# 10-Undecenoic acid

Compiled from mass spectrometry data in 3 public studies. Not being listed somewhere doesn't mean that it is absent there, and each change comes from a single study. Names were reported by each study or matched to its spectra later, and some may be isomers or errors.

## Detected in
• blood plasma (Homo sapiens): 1 study
• liver (Mus musculus): 1 study
• urine (Rattus norvegicus): 1 study